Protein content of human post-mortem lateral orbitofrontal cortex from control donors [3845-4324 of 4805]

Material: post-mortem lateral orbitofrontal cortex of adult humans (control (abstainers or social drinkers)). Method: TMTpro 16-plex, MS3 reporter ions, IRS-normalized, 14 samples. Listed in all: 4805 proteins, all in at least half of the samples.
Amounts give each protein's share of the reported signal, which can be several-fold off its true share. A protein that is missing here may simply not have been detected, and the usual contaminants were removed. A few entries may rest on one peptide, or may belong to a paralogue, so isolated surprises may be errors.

| Rank | Gene name | Share (ppm) | Found in |
| --- | --- | --- | --- |
| 3845 | CACNB4 | 3.3 | 14/14 |
| 3846 | EMC10 | 3.3 | 14/14 |
| 3847 | PLGRKT | 3.3 | 14/14 |
| 3848 | PDE4A | 3.3 | 14/14 |
| 3849 | RBP4 | 3.2 | 14/14 |
| 3850 | TGFBI | 3.2 | 14/14 |
| 3851 | TUBGCP3 | 3.2 | 14/14 |
| 3852 | NCK1 | 3.2 | 14/14 |
| 3853 | CMC4 | 3.2 | 14/14 |
| 3854 | MTMR7 | 3.2 | 14/14 |
| 3855 | FAM118B | 3.2 | 14/14 |
| 3856 | HOOK1 | 3.2 | 7/14 |
| 3857 | FAM120C | 3.2 | 14/14 |
| 3858 | CNPY3 | 3.2 | 14/14 |
| 3859 | NUP133 | 3.2 | 14/14 |
| 3860 | ARVCF | 3.2 | 14/14 |
| 3861 | MRRF | 3.2 | 14/14 |
| 3862 | SMARCE1 | 3.2 | 14/14 |
| 3863 | TGFB1I1 | 3.2 | 14/14 |
| 3864 | SRPRB | 3.2 | 14/14 |
| 3865 | TRAPPC6B | 3.2 | 14/14 |
| 3866 | AAGAB | 3.2 | 7/14 |
| 3867 | GLDC | 3.2 | 14/14 |
| 3868 | SULT1A1 | 3.2 | 14/14 |
| 3869 | FEN1 | 3.1 | 14/14 |
| 3870 | MOB2 | 3.1 | 7/14 |
| 3871 | HDAC4 | 3.1 | 14/14 |
| 3872 | ZRANB2 | 3.1 | 14/14 |
| 3873 | AKR7A3 | 3.1 | 14/14 |
| 3874 | ADORA1 | 3.1 | 14/14 |
| 3875 | ABCB8 | 3.1 | 14/14 |
| 3876 | RMC1 | 3.1 | 14/14 |
| 3877 | RMND5A | 3.1 | 7/14 |
| 3878 | MRPL21 | 3.1 | 14/14 |
| 3879 | MRPL44 | 3.1 | 14/14 |
| 3880 | MT1F | 3.1 | 14/14 |
| 3881 | AGPAT4 | 3.1 | 14/14 |
| 3882 | NUP155 | 3.1 | 14/14 |
| 3883 | IGHV3-7 | 3.1 | 14/14 |
| 3884 | HCN2 | 3.1 | 14/14 |
| 3885 | RNF123 | 3.1 | 14/14 |
| 3886 | GALC | 3.1 | 14/14 |
| 3887 | HSPA12B | 3.1 | 14/14 |
| 3888 | HARS2 | 3.1 | 14/14 |
| 3889 | HMGN5 | 3.1 | 14/14 |
| 3890 | BAZ1B | 3.1 | 14/14 |
| 3891 | SAMHD1 | 3.1 | 14/14 |
| 3892 | ECSIT | 3 | 14/14 |
| 3893 | DIAPH2 | 3 | 14/14 |
| 3894 | TCOF1 | 3 | 14/14 |
| 3895 | SUPT5H | 3 | 14/14 |
| 3896 | PSMG4 | 3 | 7/14 |
| 3897 | UBE2R2 | 3 | 14/14 |
| 3898 | ZPR1 | 3 | 14/14 |
| 3899 | NUP62 | 3 | 14/14 |
| 3900 | TMEM160 | 3 | 14/14 |
| 3901 | SORCS3 | 3 | 14/14 |
| 3902 | STAU1 | 3 | 14/14 |
| 3903 | COL22A1 | 3 | 7/14 |
| 3904 | EPS8 | 3 | 14/14 |
| 3905 | PDF | 3 | 14/14 |
| 3906 | TAMM41 | 3 | 7/14 |
| 3907 | COQ10B | 3 | 14/14 |
| 3908 | MARK4 | 3 | 14/14 |
| 3909 | CCDC66 | 3 | 7/14 |
| 3910 | TMEM106B | 3 | 14/14 |
| 3911 | ERGIC3 | 3 | 14/14 |
| 3912 | ARL2BP | 3 | 14/14 |
| 3913 | MAP2K7 | 3 | 14/14 |
| 3914 | UPF2 | 3 | 14/14 |
| 3915 | CDK16 | 3 | 14/14 |
| 3916 | ANKRD34A | 3 | 14/14 |
| 3917 | LRP1B | 3 | 14/14 |
| 3918 | RRAS | 3 | 14/14 |
| 3919 | DOCK10 | 3 | 14/14 |
| 3920 | TMEM132B | 2.9 | 14/14 |
| 3921 | MAP3K7 | 2.9 | 14/14 |
| 3922 | HIF1AN | 2.9 | 14/14 |
| 3923 | NOS1 | 2.9 | 14/14 |
| 3924 | SMARCA5 | 2.9 | 14/14 |
| 3925 | APOA4 | 2.9 | 14/14 |
| 3926 | OSBPL9 | 2.9 | 7/14 |
| 3927 | CACNA1C | 2.9 | 14/14 |
| 3928 | SLC16A2 | 2.9 | 14/14 |
| 3929 | SRSF6 | 2.9 | 14/14 |
| 3930 | PTEN | 2.9 | 14/14 |
| 3931 | USP24 | 2.9 | 14/14 |
| 3932 | TRMT10C | 2.9 | 14/14 |
| 3933 | CHCHD7 | 2.9 | 14/14 |
| 3934 | SLC41A3 | 2.9 | 14/14 |
| 3935 | GLB1 | 2.9 | 14/14 |
| 3936 | GRID1 | 2.9 | 14/14 |
| 3937 | MAN2B2 | 2.9 | 14/14 |
| 3938 | MLST8 | 2.9 | 14/14 |
| 3939 | TRAPPC5 | 2.9 | 14/14 |
| 3940 | ABCA8 | 2.9 | 14/14 |
| 3941 | DENND4B | 2.9 | 14/14 |
| 3942 | HLA-B | 2.9 | 14/14 |
| 3943 | MPP3 | 2.9 | 14/14 |
| 3944 | WRNIP1 | 2.8 | 14/14 |
| 3945 | SPIN1 | 2.8 | 14/14 |
| 3946 | BORCS7 | 2.8 | 14/14 |
| 3947 | PGAP1 | 2.8 | 14/14 |
| 3948 | PML | 2.8 | 14/14 |
| 3949 | TRAPPC13 | 2.8 | 14/14 |
| 3950 | OLFM2 | 2.8 | 14/14 |
| 3951 | SSR4 | 2.8 | 14/14 |
| 3952 | TBC1D1 | 2.8 | 14/14 |
| 3953 | PSMB8 | 2.8 | 14/14 |
| 3954 | ELP4 | 2.8 | 14/14 |
| 3955 | MRPL38 | 2.8 | 14/14 |
| 3956 | CMTM5 | 2.8 | 14/14 |
| 3957 | TMCO1 | 2.8 | 7/14 |
| 3958 | CLCN6 | 2.8 | 14/14 |
| 3959 | KCNAB1 | 2.8 | 14/14 |
| 3960 | DRG2 | 2.8 | 7/14 |
| 3961 | DNAJC10 | 2.8 | 7/14 |
| 3962 | CELSR3 | 2.8 | 14/14 |
| 3963 | PPEF1 | 2.8 | 14/14 |
| 3964 | ERG28 | 2.8 | 14/14 |
| 3965 | BID | 2.8 | 14/14 |
| 3966 | ELP1 | 2.8 | 14/14 |
| 3967 | GOLPH3 | 2.8 | 7/14 |
| 3968 | IGF2R | 2.7 | 14/14 |
| 3969 | PANK1 | 2.7 | 14/14 |
| 3970 | NEB | 2.7 | 14/14 |
| 3971 | UBTF | 2.7 | 14/14 |
| 3972 | AKT1S1 | 2.7 | 14/14 |
| 3973 | SCAPER | 2.7 | 14/14 |
| 3974 | PTPN1 | 2.7 | 14/14 |
| 3975 | TCF25 | 2.7 | 14/14 |
| 3976 | SYT17 | 2.7 | 14/14 |
| 3977 | SRSF5 | 2.7 | 7/14 |
| 3978 | SON | 2.7 | 14/14 |
| 3979 | CTBP2 | 2.7 | 14/14 |
| 3980 | IRS2 | 2.7 | 14/14 |
| 3981 | SLC8A3 | 2.7 | 14/14 |
| 3982 | FERRY3 | 2.7 | 14/14 |
| 3983 | DAGLA | 2.7 | 14/14 |
| 3984 | DAP3 | 2.7 | 14/14 |
| 3985 | BCAT2 | 2.7 | 14/14 |
| 3986 | USP4 | 2.7 | 14/14 |
| 3987 | IQCA1L | 2.7 | 14/14 |
| 3988 | ELAVL2 | 2.7 | 14/14 |
| 3989 | STAMBPL1 | 2.7 | 14/14 |
| 3990 | HSPB8 | 2.7 | 14/14 |
| 3991 | ZC3H15 | 2.7 | 14/14 |
| 3992 | DNAJB12 | 2.7 | 14/14 |
| 3993 | CMIP | 2.7 | 14/14 |
| 3994 | HM13 | 2.7 | 14/14 |
| 3995 | ZNF365 | 2.6 | 14/14 |
| 3996 | LSM14A | 2.6 | 7/14 |
| 3997 | UAP1 | 2.6 | 14/14 |
| 3998 | ARMH3 | 2.6 | 14/14 |
| 3999 | KIF7 | 2.6 | 7/14 |
| 4000 | WASH3P | 2.6 | 14/14 |
| 4001 | CTSH | 2.6 | 14/14 |
| 4002 | POLR2H | 2.6 | 14/14 |
| 4003 | SRP19 | 2.6 | 14/14 |
| 4004 | RAB11FIP2 | 2.6 | 14/14 |
| 4005 | BCAR1 | 2.6 | 14/14 |
| 4006 | U2SURP | 2.6 | 14/14 |
| 4007 | FAM184A | 2.6 | 7/14 |
| 4008 | GRIK2 | 2.6 | 7/14 |
| 4009 | EIF2B2 | 2.6 | 14/14 |
| 4010 | RPS6KA3 | 2.6 | 14/14 |
| 4011 | GRIP1 | 2.6 | 14/14 |
| 4012 | NTRK3 | 2.6 | 14/14 |
| 4013 | AKR1C3 | 2.6 | 14/14 |
| 4014 | SVOP | 2.5 | 14/14 |
| 4015 | CNNM2 | 2.5 | 14/14 |
| 4016 | DEPTOR | 2.5 | 14/14 |
| 4017 | PDK1 | 2.5 | 14/14 |
| 4018 | JPH1 | 2.5 | 14/14 |
| 4019 | CTIF | 2.5 | 14/14 |
| 4020 | BIN3 | 2.5 | 7/14 |
| 4021 | UQCC1 | 2.5 | 14/14 |
| 4022 | GPT | 2.5 | 14/14 |
| 4023 | BRINP1 | 2.5 | 14/14 |
| 4024 | UBP1 | 2.5 | 7/14 |
| 4025 | CLEC2L | 2.5 | 14/14 |
| 4026 | TSPAN13 | 2.5 | 14/14 |
| 4027 | TAPT1 | 2.5 | 14/14 |
| 4028 | MRPL2 | 2.5 | 14/14 |
| 4029 | MAGED2 | 2.5 | 14/14 |
| 4030 | LRFN5 | 2.5 | 14/14 |
| 4031 | RPS15 | 2.5 | 14/14 |
| 4032 | RBBP7 | 2.5 | 14/14 |
| 4033 | NCOA5 | 2.5 | 14/14 |
| 4034 | FRMD4A | 2.5 | 14/14 |
| 4035 | MAP4K3 | 2.5 | 14/14 |
| 4036 | TUBG2 | 2.5 | 14/14 |
| 4037 | GRK3 | 2.5 | 14/14 |
| 4038 | TRAPPC14 | 2.5 | 14/14 |
| 4039 | SSRP1 | 2.5 | 14/14 |
| 4040 | NACAD | 2.5 | 14/14 |
| 4041 | MCTP1 | 2.5 | 14/14 |
| 4042 | MEST | 2.5 | 14/14 |
| 4043 | TMEM38A | 2.4 | 14/14 |
| 4044 | CDH6 | 2.4 | 7/14 |
| 4045 | ITIH5 | 2.4 | 14/14 |
| 4046 | FAM234A | 2.4 | 14/14 |
| 4047 | GATB | 2.4 | 14/14 |
| 4048 | DAP | 2.4 | 14/14 |
| 4049 | TRAPPC12 | 2.4 | 14/14 |
| 4050 | VPS37A | 2.4 | 14/14 |
| 4051 | AGO1 | 2.4 | 14/14 |
| 4052 | OTUD7B | 2.4 | 7/14 |
| 4053 | MRPL22 | 2.4 | 14/14 |
| 4054 | MRPS7 | 2.4 | 14/14 |
| 4055 | FBXO3 | 2.4 | 14/14 |
| 4056 | IKBKG | 2.4 | 14/14 |
| 4057 | UBE2G1 | 2.4 | 14/14 |
| 4058 | STK11 | 2.4 | 14/14 |
| 4059 | EIF4E2 | 2.4 | 14/14 |
| 4060 | KBTBD3 | 2.4 | 7/14 |
| 4061 | YOD1 | 2.4 | 14/14 |
| 4062 | STX17 | 2.4 | 14/14 |
| 4063 | TRIM46 | 2.4 | 14/14 |
| 4064 | ARHGAP12 | 2.4 | 7/14 |
| 4065 | HECW1 | 2.4 | 14/14 |
| 4066 | QRSL1 | 2.3 | 14/14 |
| 4067 | KCNIP2 | 2.3 | 14/14 |
| 4068 | CNOT7 | 2.3 | 14/14 |
| 4069 | IER3IP1 | 2.3 | 7/14 |
| 4070 | BRWD1 | 2.3 | 7/14 |
| 4071 | BNIP3 | 2.3 | 14/14 |
| 4072 | PDE6D | 2.3 | 14/14 |
| 4073 | MLLT11 | 2.3 | 7/14 |
| 4074 | NSUN2 | 2.3 | 14/14 |
| 4075 | PPIP5K1 | 2.3 | 14/14 |
| 4076 | CNNM1 | 2.3 | 14/14 |
| 4077 | ENTPD2 | 2.3 | 14/14 |
| 4078 | KIF21B | 2.3 | 14/14 |
| 4079 | VWA7 | 2.3 | 14/14 |
| 4080 | TPMT | 2.3 | 7/14 |
| 4081 | CPD | 2.3 | 14/14 |
| 4082 | MAGED4 | 2.3 | 7/14 |
| 4083 | IMPACT | 2.3 | 14/14 |
| 4084 | PAPSS1 | 2.3 | 14/14 |
| 4085 | MSRB2 | 2.3 | 7/14 |
| 4086 | RPL36AL | 2.3 | 14/14 |
| 4087 | SLC39A12 | 2.3 | 14/14 |
| 4088 | ENTPD3 | 2.3 | 7/14 |
| 4089 | HLCS | 2.3 | 14/14 |
| 4090 | ITM2B | 2.3 | 14/14 |
| 4091 | THOC3 | 2.3 | 7/14 |
| 4092 | ART3 | 2.3 | 7/14 |
| 4093 | COA5 | 2.3 | 14/14 |
| 4094 | NRDC | 2.3 | 14/14 |
| 4095 | MYL9 | 2.3 | 14/14 |
| 4096 | DNAH7 | 2.3 | 7/14 |
| 4097 | CBR4 | 2.3 | 14/14 |
| 4098 | SF1 | 2.2 | 14/14 |
| 4099 | GOLGB1 | 2.2 | 14/14 |
| 4100 | MTHFD1L | 2.2 | 14/14 |
| 4101 | DEK | 2.2 | 14/14 |
| 4102 | PPP1R13B | 2.2 | 14/14 |
| 4103 | YES1 | 2.2 | 14/14 |
| 4104 | MPP7 | 2.2 | 14/14 |
| 4105 | GINM1 | 2.2 | 7/14 |
| 4106 | MDGA2 | 2.2 | 14/14 |
| 4107 | SF3B5 | 2.2 | 14/14 |
| 4108 | ABTB3 | 2.2 | 7/14 |
| 4109 | MAP4K4 | 2.2 | 14/14 |
| 4110 | DIP2A | 2.2 | 14/14 |
| 4111 | MTIF3 | 2.2 | 14/14 |
| 4112 | TSR2 | 2.2 | 14/14 |
| 4113 | RAD50 | 2.2 | 14/14 |
| 4114 | CCNYL1 | 2.2 | 14/14 |
| 4115 | DERA | 2.2 | 14/14 |
| 4116 | PHLDB1 | 2.2 | 14/14 |
| 4117 | TMEFF2 | 2.2 | 14/14 |
| 4118 | SQOR | 2.2 | 14/14 |
| 4119 | IGSF1 | 2.2 | 14/14 |
| 4120 | KCNB1 | 2.2 | 14/14 |
| 4121 | RNF214 | 2.2 | 14/14 |
| 4122 | GPCPD1 | 2.2 | 14/14 |
| 4123 | SERPIND1 | 2.2 | 7/14 |
| 4124 | GALM | 2.2 | 7/14 |
| 4125 | SPRY2 | 2.2 | 7/14 |
| 4126 | NUP98 | 2.2 | 14/14 |
| 4127 | LRRTM4 | 2.2 | 14/14 |
| 4128 | SPAST | 2.2 | 14/14 |
| 4129 | MAPK8 | 2.2 | 14/14 |
| 4130 | PHF5A | 2.2 | 14/14 |
| 4131 | GOLM1 | 2.2 | 14/14 |
| 4132 | POLR2B | 2.2 | 14/14 |
| 4133 | MEGF8 | 2.2 | 14/14 |
| 4134 | COL12A1 | 2.1 | 14/14 |
| 4135 | AGPS | 2.1 | 14/14 |
| 4136 | SH2D5 | 2.1 | 14/14 |
| 4137 | RCAN2 | 2.1 | 14/14 |
| 4138 | GON7 | 2.1 | 14/14 |
| 4139 | DHCR7 | 2.1 | 14/14 |
| 4140 | LTN1 | 2.1 | 14/14 |
| 4141 | FUBP3 | 2.1 | 14/14 |
| 4142 | BRD4 | 2.1 | 7/14 |
| 4143 | SEC16A | 2.1 | 14/14 |
| 4144 | ARSA | 2.1 | 14/14 |
| 4145 | GUF1 | 2.1 | 14/14 |
| 4146 | STRN4 | 2.1 | 7/14 |
| 4147 | LRRTM2 | 2.1 | 14/14 |
| 4148 | BRINP2 | 2.1 | 14/14 |
| 4149 | ELP3 | 2.1 | 14/14 |
| 4150 | BEGAIN | 2.1 | 14/14 |
| 4151 | MAP7 | 2.1 | 14/14 |
| 4152 | QTRT1 | 2.1 | 14/14 |
| 4153 | PAK5 | 2.1 | 14/14 |
| 4154 | LRRC8B | 2.1 | 14/14 |
| 4155 | TCEAL1 | 2.1 | 14/14 |
| 4156 | COG4 | 2.1 | 7/14 |
| 4157 | R3HDM2 | 2.1 | 14/14 |
| 4158 | FGFR2 | 2.1 | 14/14 |
| 4159 | ADCY8 | 2.1 | 7/14 |
| 4160 | THSD7A | 2.1 | 14/14 |
| 4161 | MORF4L2 | 2.1 | 7/14 |
| 4162 | CCDC169 | 2.1 | 7/14 |
| 4163 | CBL | 2.1 | 14/14 |
| 4164 | WDR18 | 2.1 | 14/14 |
| 4165 | KIT | 2 | 14/14 |
| 4166 | RAMAC | 2 | 14/14 |
| 4167 | SRPK1 | 2 | 7/14 |
| 4168 | TIMM21 | 2 | 14/14 |
| 4169 | CCS | 2 | 14/14 |
| 4170 | APOH | 2 | 14/14 |
| 4171 | PRKAB1 | 2 | 14/14 |
| 4172 | B3GLCT | 2 | 14/14 |
| 4173 | TMC1 | 2 | 7/14 |
| 4174 | H1-4 | 2 | 14/14 |
| 4175 | KCMF1 | 2 | 14/14 |
| 4176 | PNMA6F | 2 | 14/14 |
| 4177 | AFG2A | 2 | 7/14 |
| 4178 | MRPL45 | 2 | 7/14 |
| 4179 | ATG101 | 2 | 14/14 |
| 4180 | KCND2 | 2 | 14/14 |
| 4181 | KLK6 | 2 | 7/14 |
| 4182 | DHX36 | 2 | 14/14 |
| 4183 | DCAKD | 2 | 7/14 |
| 4184 | PRKG2 | 2 | 14/14 |
| 4185 | HDDC2 | 2 | 14/14 |
| 4186 | HNRNPAB | 2 | 14/14 |
| 4187 | CUL7 | 2 | 14/14 |
| 4188 | SYT11 | 2 | 14/14 |
| 4189 | TMEM181 | 1.9 | 14/14 |
| 4190 | OSCP1 | 1.9 | 7/14 |
| 4191 | TBR1 | 1.9 | 14/14 |
| 4192 | PALLD | 1.9 | 14/14 |
| 4193 | ATG13 | 1.9 | 14/14 |
| 4194 | MRPL23 | 1.9 | 14/14 |
| 4195 | MTM1 | 1.9 | 14/14 |
| 4196 | WDR81 | 1.9 | 14/14 |
| 4197 | PIGO | 1.9 | 7/14 |
| 4198 | UBE2E2 | 1.9 | 14/14 |
| 4199 | BCAS2 | 1.9 | 14/14 |
| 4200 | CLIP3 | 1.9 | 14/14 |
| 4201 | CARD11 | 1.9 | 7/14 |
| 4202 | DDHD1 | 1.9 | 14/14 |
| 4203 | RPE | 1.9 | 14/14 |
| 4204 | ANKRD29 | 1.9 | 14/14 |
| 4205 | C1orf21 | 1.9 | 14/14 |
| 4206 | CBLN2 | 1.9 | 14/14 |
| 4207 | SIK3 | 1.9 | 14/14 |
| 4208 | UNK | 1.8 | 14/14 |
| 4209 | TBL1X | 1.8 | 7/14 |
| 4210 | CSRP2 | 1.8 | 14/14 |
| 4211 | CSMD2 | 1.8 | 7/14 |
| 4212 | PLCH2 | 1.8 | 14/14 |
| 4213 | MELTF | 1.8 | 14/14 |
| 4214 | NAV1 | 1.8 | 14/14 |
| 4215 | PLCB3 | 1.8 | 14/14 |
| 4216 | ACBD5 | 1.8 | 7/14 |
| 4217 | EFEMP1 | 1.8 | 7/14 |
| 4218 | ALG2 | 1.8 | 14/14 |
| 4219 | CARTPT | 1.8 | 7/14 |
| 4220 | EPG5 | 1.8 | 7/14 |
| 4221 | AGFG2 | 1.8 | 14/14 |
| 4222 | LYRM1 | 1.8 | 14/14 |
| 4223 | DHRS4 | 1.8 | 14/14 |
| 4224 | NPEPL1 | 1.8 | 14/14 |
| 4225 | FHIP1B | 1.8 | 14/14 |
| 4226 | NEMF | 1.8 | 14/14 |
| 4227 | JAKMIP3 | 1.8 | 14/14 |
| 4228 | MAEA | 1.8 | 14/14 |
| 4229 | UBE2A | 1.8 | 7/14 |
| 4230 | SRSF10 | 1.8 | 14/14 |
| 4231 | NAT14 | 1.8 | 14/14 |
| 4232 | TRAPPC1 | 1.8 | 14/14 |
| 4233 | MRPL40 | 1.8 | 7/14 |
| 4234 | PLEKHA2 | 1.8 | 7/14 |
| 4235 | RETREG3 | 1.7 | 14/14 |
| 4236 | NUDCD1 | 1.7 | 14/14 |
| 4237 | ZDHHC5 | 1.7 | 14/14 |
| 4238 | HEATR5B | 1.7 | 7/14 |
| 4239 | TUT4 | 1.7 | 14/14 |
| 4240 | CYP4X1 | 1.7 | 14/14 |
| 4241 | ADGRB1 | 1.7 | 14/14 |
| 4242 | THTPA | 1.7 | 7/14 |
| 4243 | BCL2L1 | 1.7 | 14/14 |
| 4244 | CYBRD1 | 1.7 | 14/14 |
| 4245 | ATG14 | 1.7 | 14/14 |
| 4246 | DOCK7 | 1.7 | 14/14 |
| 4247 | GGPS1 | 1.7 | 7/14 |
| 4248 | COPRS | 1.7 | 14/14 |
| 4249 | MRPS5 | 1.7 | 14/14 |
| 4250 | PRPF6 | 1.7 | 14/14 |
| 4251 | NECTIN2 | 1.7 | 14/14 |
| 4252 | C1QC | 1.7 | 14/14 |
| 4253 | USP6 | 1.7 | 14/14 |
| 4254 | TENM1 | 1.7 | 7/14 |
| 4255 | VWA1 | 1.7 | 14/14 |
| 4256 | MMAA | 1.7 | 14/14 |
| 4257 | PPP1R12C | 1.7 | 14/14 |
| 4258 | BLTP1 | 1.7 | 14/14 |
| 4259 | SNX15 | 1.7 | 14/14 |
| 4260 | HSPBP1 | 1.7 | 14/14 |
| 4261 | THUMPD1 | 1.6 | 14/14 |
| 4262 | SARAF | 1.6 | 14/14 |
| 4263 | SCN8A | 1.6 | 14/14 |
| 4264 | NLGN4X | 1.6 | 14/14 |
| 4265 | OBSCN | 1.6 | 14/14 |
| 4266 | RGMA | 1.6 | 14/14 |
| 4267 | FBXO21 | 1.6 | 14/14 |
| 4268 | ISLR2 | 1.6 | 14/14 |
| 4269 | SEZ6L | 1.6 | 14/14 |
| 4270 | MAP3K10 | 1.6 | 14/14 |
| 4271 | TBC1D5 | 1.6 | 7/14 |
| 4272 | CORO2A | 1.6 | 14/14 |
| 4273 | SAT2 | 1.6 | 7/14 |
| 4274 | MOCS3 | 1.6 | 7/14 |
| 4275 | PANX1 | 1.6 | 14/14 |
| 4276 | NDUFAF5 | 1.6 | 14/14 |
| 4277 | PALM3 | 1.6 | 14/14 |
| 4278 | SEC61A2 | 1.6 | 14/14 |
| 4279 | CDC27 | 1.6 | 7/14 |
| 4280 | MOAP1 | 1.5 | 14/14 |
| 4281 | RAB13 | 1.5 | 14/14 |
| 4282 | SHPK | 1.5 | 7/14 |
| 4283 | TMEM222 | 1.5 | 14/14 |
| 4284 | CYTH2 | 1.5 | 14/14 |
| 4285 | MTMR10 | 1.5 | 14/14 |
| 4286 | ERBIN | 1.5 | 14/14 |
| 4287 | TRIM25 | 1.5 | 14/14 |
| 4288 | COBL | 1.5 | 14/14 |
| 4289 | GPT2 | 1.5 | 14/14 |
| 4290 | KLHL26 | 1.5 | 14/14 |
| 4291 | BUD31 | 1.5 | 14/14 |
| 4292 | LSS | 1.5 | 14/14 |
| 4293 | DEFA1 | 1.5 | 14/14 |
| 4294 | GFER | 1.5 | 14/14 |
| 4295 | BBS9 | 1.5 | 7/14 |
| 4296 | EXD2 | 1.5 | 14/14 |
| 4297 | SLC25A18 | 1.5 | 14/14 |
| 4298 | XPNPEP3 | 1.5 | 7/14 |
| 4299 | SLC25A40 | 1.5 | 7/14 |
| 4300 | TRAF3 | 1.5 | 14/14 |
| 4301 | PNKD | 1.5 | 14/14 |
| 4302 | BORCS6 | 1.5 | 14/14 |
| 4303 | AMDHD2 | 1.5 | 14/14 |
| 4304 | COMMD9 | 1.5 | 14/14 |
| 4305 | STX18 | 1.5 | 14/14 |
| 4306 | OSBPL10 | 1.5 | 14/14 |
| 4307 | RPL36A | 1.5 | 14/14 |
| 4308 | ILDR2 | 1.5 | 14/14 |
| 4309 | FGFR4 | 1.5 | 14/14 |
| 4310 | NARS2 | 1.4 | 14/14 |
| 4311 | PRRC2A | 1.4 | 14/14 |
| 4312 | FASTKD5 | 1.4 | 14/14 |
| 4313 | ALPL | 1.4 | 14/14 |
| 4314 | RPS6KC1 | 1.4 | 7/14 |
| 4315 | USP25 | 1.4 | 14/14 |
| 4316 | CLSTN3 | 1.4 | 14/14 |
| 4317 | PPP4C | 1.4 | 14/14 |
| 4318 | ADA | 1.4 | 7/14 |
| 4319 | PLXDC2 | 1.4 | 14/14 |
| 4320 | CIAO2B | 1.4 | 14/14 |
| 4321 | ENDOG | 1.4 | 7/14 |
| 4322 | LRP4 | 1.4 | 14/14 |
| 4323 | MARS2 | 1.4 | 7/14 |
| 4324 | POFUT1 | 1.4 | 7/14 |